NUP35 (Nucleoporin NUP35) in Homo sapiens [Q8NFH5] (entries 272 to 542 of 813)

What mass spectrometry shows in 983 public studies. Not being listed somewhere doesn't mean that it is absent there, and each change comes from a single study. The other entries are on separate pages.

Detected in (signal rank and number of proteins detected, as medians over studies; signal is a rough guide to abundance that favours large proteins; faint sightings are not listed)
  colorectal adenoma [rank 2200 of 5200 (2 studies, 1600 to 2700)]
  HPB-ALL cells [rank 1700 of 3200 (1 study)]
  colon cancer cells [rank 2400 of 6100 (1 study)]
  H460 cells [rank 2100 of 4800 (2 studies, 2000 to 2100)]
  imBMEP-A cells [rank 1800 of 3500 (1 study)]
  BJ-5ta cells [rank 2400 of 6400 (1 study)]
  ovarian tumor [rank 2600 of 7300 (3 studies, 1800 to 3000)]
  NB4 cells [rank 2100 of 4900 (2 studies, 2000 to 2300)]
  Panc-1 cells [rank 2500 of 6600 (5 studies, 1500 to 4800)]
  UT-7 cells [rank 2300 of 5900 (1 study)]
  keratinocytes [rank 2000 of 4100 (4 studies, 1800 to 3000)]
  kidney endothelial cells [rank 2800 of 8500 (1 study)]
  peripheral blood mononuclear cells [rank 2400 of 6100 (4 studies, 1300 to 4000)]
  RPMI-8226 cells [rank 2400 of 6200 (2 studies, 1900 to 2900)]
  SK-N-SH cells (Homo sapiens with West Nile virus) [rank 1700 of 3200 (1 study)]
  placental villi [rank 1800 of 3200 (1 study)]
  mesenchymal stem cells [rank 2400 of 6300 (3 studies, 1900 to 2500)]
  trophoblast stem cells [rank 2200 of 5200 (2 studies, 2100 to 2300)]
  lentoid bodies [rank 2900 of 8700 (1 study)]
  KARPAS-45 cells [rank 1800 of 3400 (1 study)]
  placental villi (Homo sapiens with Zika virus) [rank 1800 of 3200 (1 study)]
  Ramos cells [rank 2300 of 5500 (4 studies, 1800 to 3900)]
  CD3+ T cells [rank 1700 of 3100 (1 study)]
  HGEK-16 gingival keratinocytes (Homo sapiens with Aggregatibacter aphrophilus) [rank 1800 of 3300 (1 study)]
  iPS cells [rank 2000 of 4300 (3 studies, 1500 to 2800)]
  2-cell embryo [rank 2400 of 6100 (1 study)]
  PNT1A cells [rank 2300 of 5300 (1 study)]
  A549 cells (Homo sapiens with Human adenovirus C serotype 5) [rank 2300 of 5600 (1 study)]
  UM-UC-3 cells [rank 2000 of 4100 (2 studies, 1500 to 2500)]
  LUHMES cells [rank 2100 of 4700 (2 studies, 1800 to 2500)]
  SK-N-SH cells (Homo sapiens with Japanese encephalitis virus) [rank 1800 of 3200 (1 study)]
  D283 Med cells [rank 3100 of 9600 (1 study)]
  iPSC-derived astrocytes [rank 2600 of 6800 (4 studies, 1700 to 4300)]
  COR-L24 cells [rank 2900 of 8500 (1 study)]
  SK-N-SH cells (Homo sapiens with Severe acute respiratory syndrome coronavirus 2) [rank 2100 of 4600 (1 study)]
  A375 cells [rank 2400 of 6000 (12 studies, middle half 2200 to 2800)]
  U-87 MG cells [rank 2800 of 7900 (2 studies)]
  PL45 cells [rank 1600 of 2500 (1 study)]
  T-ALL cells [rank 2700 of 7500 (1 study)]
  Mono-Mac-6 cells [rank 2400 of 6000 (1 study)]
  lung endothelial cells [rank 2900 of 8500 (1 study)]
  PEER cells [rank 1800 of 3400 (1 study)]
  ECRF24 cells [rank 1800 of 3300 (1 study)]
  HSB-2 cells [rank 1800 of 3300 (1 study)]
  RKO cells [rank 2600 of 6500 (6 studies, 1200 to 3600)]
  NB1 cells [rank 2900 of 8300 (2 studies, 2800 to 3100)]
  dermal microvascular endothelial cells [rank 2600 of 6700 (2 studies, 1600 to 3700)]
  EGI-1 cells [rank 2400 of 5800 (1 study)]
  placenta [rank 1600 of 2500 (1 study)]
  teratoma [rank 1900 of 3400 (1 study)]
  HBEC3-KT cells [rank 2200 of 4600 (1 study)]
  SIG-M5 cells [rank 2400 of 5800 (1 study)]
  ACHN cells [rank 1900 of 3400 (1 study)]
  synovial fibroblasts [rank 2500 of 6000 (1 study)]
  pluripotent stem cell-derived neurons [rank 2100 of 4100 (1 study)]
  WPMY-1 cells [rank 1800 of 3100 (1 study)]
  BT-20 cells [rank 2900 of 8100 (1 study)]
  myotubes [rank 1600 of 2500 (3 studies, 1500 to 2900)]
  SD-1 cells [rank 2400 of 5700 (1 study)]
  regulatory T cells [rank 1800 of 3100 (1 study)]
  H1792 cells [rank 1700 of 2900 (1 study)]
  HGEK-16 gingival keratinocytes [rank 1800 of 3100 (1 study)]
  U2OS cells [rank 2300 of 5200 (18 studies, middle half 2000 to 3000)]
  medulloblastoma [rank 2800 of 7700 (2 studies, 2200 to 3500)]
  colorectal tumor [rank 2700 of 7000 (2 studies, 2600 to 2800)]
  low-grade serous ovarian carcinoma cell lines [rank 2400 of 5500 (1 study)]
  ALL-SIL cells [rank 1900 of 3300 (1 study)]
  H4 cells [rank 2300 of 5100 (1 study)]
  Caco-2 cells (Homo sapiens with Severe acute respiratory syndrome coronavirus 2) [rank 2300 of 5100 (4 studies, 1900 to 3500)]
  SW1463 cells [rank 3000 of 8600 (1 study)]
  jejunal enteroids [rank 2700 of 6700 (1 study)]
  bone marrow mesenchymal stromal cells [rank 2500 of 5800 (1 study)]
  hESC-derived organoids [rank 2800 of 7200 (1 study)]
  A549 cells (Homo sapiens with Severe acute respiratory syndrome coronavirus 2) [rank 2200 of 4500 (3 studies, 1800 to 3600)]
  urothelial cells [rank 2800 of 7500 (1 study)]
  lymphoblastoid cells [rank 2000 of 3600 (2 studies, 1400 to 2500)]
  EOL-1 cells [rank 2500 of 5900 (1 study)]
  liver metastasis [rank 2800 of 7000 (1 study)]
  DU145 cells [rank 2600 of 6200 (2 studies)]
  SUIT-2 cells [rank 1600 of 2500 (1 study)]
  epithelium overlying fibroblastic foci [rank 1700 of 2500 (1 study)]
  MRC-5 cells (Homo sapiens with Simian adenovirus Y25 with Severe acute respiratory syndrome coronavirus 2) [rank 2500 of 5900 (1 study)]
  astrocytes [rank 2100 of 4000 (3 studies, 1300 to 3700)]
  HFF-1 cells [rank 2400 of 5400 (3 studies, 2100 to 3100)]
  stratum corneum [rank 2000 of 3500 (1 study)]
  SNU-423 cells [rank 2700 of 6600 (1 study)]
  OECM-1 cells [rank 2700 of 6700 (1 study)]
  fibroblasts [rank 2700 of 6800 (5 studies, 1800 to 3400)]
  cervical squamous cell carcinoma cells [rank 2700 of 6300 (1 study)]
  frontal lobe [rank 1800 of 3000 (1 study)]
  BeWo b30 cells [rank 2100 of 4000 (1 study)]
  tumor pericytes [rank 2500 of 5600 (1 study)]
  KBM-7 cells [rank 2900 of 7500 (1 study)]
  Caco-2 cells [rank 2300 of 4900 (4 studies, 2000 to 3600)]
  MCF-7 cells [rank 2500 of 5600 (24 studies, middle half 2200 to 2900)]
  Hep3B2.1-7 cells [rank 2700 of 6600 (1 study)]
  stem cell-derived cerebral organoids [rank 2500 of 5600 (1 study)]
  Caki-2 cells [rank 1900 of 3300 (1 study)]
  AMO-1 cells [rank 2100 of 3900 (2 studies, 1500 to 2700)]
  PC-3 and PC-3M cells [rank 1700 of 2600 (1 study)]
  breast tumor [rank 2300 of 4600 (5 studies, 1700 to 3600)]
  urothelial cells (Homo sapiens with BK polyomavirus) [rank 2900 of 7500 (1 study)]
  NCH82 cells [rank 1700 of 2600 (1 study)]
  HCT-15 cells [rank 2600 of 5900 (2 studies, 2000 to 3100)]
  SF188 cells [rank 1800 of 2800 (1 study)]
  EBC-1 cells [rank 2400 of 5000 (2 studies, 1400 to 3400)]
  liver endothelial cells [rank 3100 of 8400 (1 study)]
  HGEK-16 gingival keratinocytes (Homo sapiens with Aggregatibacter actinomycetemcomitans) [rank 2000 of 3300 (1 study)]
  honeycomb cyst airway [rank 2000 of 3500 (1 study)]
  intrahepatic cholangiocarcinoma cell lines [rank 1700 of 2700 (1 study)]
  Hs 766T cells [rank 1800 of 2700 (1 study)]
  KM12C cells [rank 2800 of 6800 (1 study)]
  A549-hACE2 cells [rank 2800 of 6700 (1 study)]
  fibroblasts (Homo sapiens with Murine respirovirus) [rank 2900 of 7300 (1 study)]
  A549-hACE2 cells (Homo sapiens with Severe acute respiratory syndrome coronavirus 2) [rank 2800 of 6700 (1 study)]
  IGROV1 cells [rank 2500 of 5200 (1 study)]
  renal proximal tubular epithelial cells [rank 3000 of 7500 (1 study)]
  NCI-H1650 cells [rank 2000 of 3300 (1 study)]
  DLD-1 cells [rank 2200 of 4200 (8 studies, middle half 2000 to 2500)]
  KCNR cells [rank 3200 of 8700 (1 study)]
  U937 cells [rank 2500 of 5400 (6 studies, 1500 to 4600)]
  HPAC cells [rank 2700 of 6100 (1 study)]
  intracellular in epithelial cells (Pseudomonas aeruginosa with Homo sapiens) [rank 2200 of 4200 (1 study)]
  fibroblasts (Homo sapiens with Human betaherpesvirus 5) [rank 2900 of 6900 (1 study)]
  SQ20B cells [rank 2000 of 3200 (1 study)]
  conventional CD4+ T cells [rank 1900 of 3000 (1 study)]
  MOLT-4 cells [rank 2600 of 5600 (2 studies, 2100 to 3100)]
  SNU-C5 cells (Homo sapiens with Escherichia coli) [rank 3300 of 9100 (1 study)]
  H1299 cells [rank 3000 of 7300 (3 studies, 2500 to 3600)]
  cortical organoids [rank 2400 of 4900 (4 studies, 1900 to 3500)]
  internal thoracic artery endothelial cells [rank 1900 of 3000 (1 study)]
  pancreatic neuroendocrine neoplasm [rank 2900 of 7000 (1 study)]
  diffuse intrinsic pontine glioma cells [rank 1800 of 2600 (1 study)]
  coronary artery endothelial cells [rank 2400 of 4700 (3 studies, 1900 to 3300)]
  iPSC-derived macrophages [rank 3000 of 7200 (2 studies, 2600 to 3300)]
  pancreatic tumor [rank 3200 of 8200 (2 studies, 2700 to 3700)]
  aortic endothelial cells [rank 2700 of 6100 (2 studies, 2600 to 2900)]
  glioblastoma stem cells [rank 1900 of 2900 (2 studies, 1500 to 2300)]
  SKM-1 cells [rank 2700 of 6000 (1 study)]
  Calu-3 cells [rank 3000 of 7400 (2 studies, 2900 to 3100)]
  THP-1 macrophages [rank 2600 of 5500 (6 studies, 1900 to 4100)]
  neutrophils [rank 2500 of 5000 (1 study)]
  OVCAR-8 cells [rank 2800 of 6300 (2 studies, 2400 to 3200)]
  peripheral blood leukemia cells [rank 2700 of 5600 (3 studies, 2500 to 3200)]
  BT-549 cells [rank 2700 of 5900 (4 studies, 2200 to 3700)]
  neuroepithelial stem cells [rank 2000 of 3200 (1 study)]
  WaGa cells (Homo sapiens with Merkel cell polyomavirus) [rank 2200 of 4000 (1 study)]
  renal proximal tubular epithelial cells (Homo sapiens with BK polyomavirus) [rank 3100 of 7500 (1 study)]
  N/TERT keratinocytes [rank 2400 of 4700 (1 study)]
  organotypic epidermis [rank 2900 of 6700 (1 study)]
  JSQ-3 cells [rank 2000 of 3300 (1 study)]
  DAOY cells [rank 2700 of 5900 (2 studies, 2700 to 2800)]
  blood outgrowth endothelial cells [rank 3200 of 8300 (1 study)]
  HPAF-II cells [rank 2200 of 3800 (2 studies, 1900 to 2500)]
  A431/CCKBR cells [rank 2100 of 3500 (1 study)]
  LNCaP cells [rank 2800 of 6000 (7 studies, 1100 to 3600)]
  HepAD38 cells [rank 2400 of 4400 (1 study)]
  skin fibroblasts [rank 2400 of 4500 (6 studies, 980 to 2700)]
  kidney organoids [rank 2200 of 3800 (2 studies, 1800 to 2600)]
  Mast97 cells [rank 3400 of 8700 (1 study)]
  umbilical vein endothelial cells [rank 2800 of 5900 (3 studies, 2500 to 3300)]
  VCaP cells [rank 2900 of 6300 (2 studies, 2400 to 3300)]
  THP-1 cells (Homo sapiens with Mycobacterium marinum) [rank 2000 of 3100 (1 study)]
  GP2d cells [rank 2800 of 6200 (1 study)]
  Caki-1 cells [rank 2100 of 3400 (1 study)]
  AML blasts [rank 2800 of 5800 (2 studies, 2700 to 2800)]
  RPE-1 cells [rank 2500 of 4600 (1 study)]
  cancer cell lines [rank 3000 of 6900 (2 studies, 2600 to 3500)]
  SNU-C5 cells [rank 3300 of 8000 (1 study)]
  cardiac endothelial cells [rank 3300 of 8400 (1 study)]
  MUTZ-3 cells [rank 2400 of 4200 (1 study)]
  PL-21 cells [rank 2800 of 5700 (1 study)]
  OE33 cells [rank 2700 of 5500 (1 study)]
  Capan-2 cells [rank 2600 of 4900 (1 study)]
  prostate cancer organoids [rank 3100 of 7100 (1 study)]
  MRC-5 cells [rank 2800 of 5900 (1 study)]
  MAST109 cells [rank 3400 of 8700 (1 study)]
  Calu-3 cells (Homo sapiens with Severe acute respiratory syndrome coronavirus 2) [rank 3200 of 7400 (4 studies, 2300 to 3700)]
  MM6 cells [rank 2800 of 5900 (1 study)]
  iPSC-derived midbrain progenitor cells [rank 3000 of 6700 (1 study)]
  A549-ACE2 cells (Homo sapiens with Severe acute respiratory syndrome coronavirus 2) [rank 2800 of 5700 (3 studies, 1600 to 3300)]
  jejunal enterocytes [rank 2900 of 6200 (1 study)]
  NBL-S cells [rank 2300 of 3900 (1 study)]
  pancreatic islets [rank 2700 of 5200 (2 studies, 1600 to 3700)]
  Huh7 xenograft tumor (Homo sapiens with Mus musculus) [rank 2500 of 4400 (1 study)]
  Expi293F cells [rank 2200 of 3400 (1 study)]
  JHOC-5 cells [rank 3100 of 6900 (2 studies, 2800 to 3300)]
  A549-ACE2 cells [rank 2800 of 5700 (3 studies, 1600 to 3300)]
  granulosa cells [rank 2700 of 5200 (2 studies, 2200 to 3200)]
  breast [rank 2900 of 5900 (1 study)]
  cholangiocytes [rank 3200 of 7500 (1 study)]
  HFFF-TERT fibroblasts [rank 3100 of 6900 (2 studies, 3000 to 3200)]
  ES-2 cells [rank 2600 of 4800 (1 study)]
  glioblastoma cells [rank 3000 of 6400 (5 studies, 1700 to 5000)]
  JeKo-1 cells [rank 2800 of 5500 (1 study)]
  peripheral blood AML blasts [rank 2800 of 5500 (1 study)]
  HPNE cells [rank 2700 of 4900 (1 study)]
  1BR3-hTERT cells [rank 3300 of 7400 (1 study)]
  glioma stem cells [rank 3200 of 7000 (3 studies, 2300 to 4500)]
  NCI-H838 cells [rank 2100 of 3100 (1 study)]
  MDA-MB-468 cells [rank 3000 of 6200 (4 studies, 2100 to 3700)]
  U251 cells [rank 3100 of 6500 (2 studies, 2700 to 3400)]
  colon [rank 2600 of 4600 (4 studies, 2100 to 3400)]
  cultured cancer cells [rank 3500 of 8300 (1 study)]
  lung [rank 3600 of 8800 (3 studies, 2800 to 3700)]
  KURAMOCHI cells [rank 2700 of 5100 (1 study)]
  HFFF-TERT fibroblasts (Homo sapiens with human cytomegalovirus) [rank 3300 of 7300 (1 study)]
  OCI-AML3 cells [rank 2500 of 4300 (3 studies, 1700 to 2600)]
  nasal epithelium ALI culture [rank 2500 of 4300 (1 study)]
  bronchial epithelial cells (Homo sapiens with Severe acute respiratory syndrome-related coronavirus) [rank 2800 of 5400 (1 study)]
  blood neutrophils [rank 2300 of 3500 (4 studies, 1900 to 2800)]
  SK-BR-3 cells [rank 2900 of 5600 (3 studies, 2200 to 3300)]
  HFFF-TERT fibroblasts (Homo sapiens with Vaccinia virus) [rank 3200 of 6900 (2 studies, 3100 to 3400)]
  medulloblastoma tumor [rank 3500 of 8300 (1 study)]
  microglia [rank 3300 of 7200 (1 study)]
  kidney tubular epithelial cells [rank 3700 of 9200 (1 study)]
  GSC456 glioblastoma stem cells [rank 3300 of 7000 (1 study)]
  articular chondrocytes [rank 3300 of 7200 (1 study)]
  C3A cells [rank 2300 of 3400 (1 study)]
  nasal epithelium ALI culture (Homo sapiens with Severe acute respiratory syndrome coronavirus 2) [rank 2600 of 4300 (1 study)]
  dermal lymphatic endothelial cells [rank 2700 of 4600 (1 study)]
  ME-1 cells [rank 3000 of 5800 (1 study)]
  CD4+CCR6+ T cells [rank 2800 of 5000 (1 study)]
  lung microvascular endothelial cells [rank 2700 of 4600 (1 study)]
  pericytes (Homo sapiens with Severe acute respiratory syndrome coronavirus 2) [rank 3200 of 6500 (1 study)]
  skeletal muscle myotubes [rank 2400 of 3600 (1 study)]
  PEO1 cells [rank 3100 of 6300 (1 study)]
  A549 cells (Homo sapiens with Influenza B virus) [rank 2900 of 5300 (1 study)]
  OMM2.5 cells [rank 2300 of 3400 (1 study)]
  bronchial epithelial cells (Homo sapiens with Severe acute respiratory syndrome coronavirus 2) [rank 2900 of 5400 (1 study)]
  K029A cells [rank 3200 of 6600 (1 study)]
  induced neurons [rank 3300 of 6700 (4 studies, 1400 to 3900)]
  HLE-B3 cells [rank 2700 of 4600 (1 study)]
  skin organoid epidermis [rank 3400 of 7100 (1 study)]
  craniopharyngioma [rank 2400 of 3600 (1 study)]
  bronchial epithelial cells [rank 3000 of 5500 (1 study)]
  NALM-6 cells [rank 3700 of 8100 (1 study)]
  Ishikawa cells [rank 3000 of 5400 (2 studies, 2400 to 3600)]
  primary hepatocytes [rank 3000 of 5400 (2 studies)]
  ovarian clear cell carcinoma cells [rank 3200 of 6100 (1 study)]
  iPSC-derived midbrain dopaminergic neurons [rank 3400 of 6800 (2 studies, 2300 to 4400)]
  cardiac organoids [rank 3000 of 5200 (2 studies, 2500 to 3400)]
  SW1990 cells [rank 3400 of 7000 (1 study)]
  GAMG cells [rank 3400 of 7000 (2 studies, 2500 to 4300)]
  ARPE-19 cells [rank 3300 of 6600 (2 studies, 3300 to 3400)]
  foreskin fibroblasts [rank 3500 of 7200 (1 study)]
  RC-K8 cells [rank 3600 of 7800 (1 study)]
  osteoblasts [rank 3400 of 7100 (1 study)]
  valve interstitial cells [rank 3600 of 7600 (1 study)]
  iPSC-derived neuronal cells [rank 3600 of 7600 (1 study)]
  dental pulp stem cells [rank 2700 of 4400 (1 study)]
  kidney tubulointerstitium [rank 3400 of 6800 (1 study)]
  AGS cells [rank 3000 of 5300 (3 studies, 2000 to 3000)]
  iPSC-derived neural cells [rank 3800 of 8300 (1 study)]
  iPSC-derived microglia [rank 3400 of 6700 (2 studies, 3000 to 3800)]
  monocyte-derived macrophages [rank 3200 of 5700 (4 studies, 2400 to 3600)]
  pericytes (Homo sapiens with Human immunodeficiency virus 1 with Severe acute respiratory syndrome coronavirus 2) [rank 3400 of 6500 (1 study)]
  HFFF-TERT fibroblasts (Homo sapiens with Human betaherpesvirus 5) [rank 3500 of 7000 (2 studies, 3100 to 3900)]
  transplanted colon organoids [rank 2900 of 4700 (1 study)]
  AsPC-1 cells [rank 3500 of 6700 (1 study)]
  iPSC-derived dopaminergic neurons [rank 4000 of 8800 (1 study)]
  jejunal mucosa [rank 3400 of 6400 (1 study)]
  brain [rank 3400 of 6300 (1 study)]
  liver spheroids [rank 3300 of 5900 (1 study)]
  exocrine pancreas [rank 3300 of 5800 (2 studies, 3200 to 3300)]
  pancreas [rank 3400 of 6300 (2 studies)]
  KM12L4a cells [rank 3200 of 5600 (1 study)]
  BT-474 cells [rank 3300 of 5800 (4 studies, 2100 to 3600)]
  MKL-1 cells (Homo sapiens with Merkel cell polyomavirus) [rank 2700 of 3900 (1 study)]
  ovarian carcinoma [rank 2900 of 4400 (1 study)]
  brain organoids (Homo sapiens with Oropouche virus) [rank 3100 of 5200 (1 study)]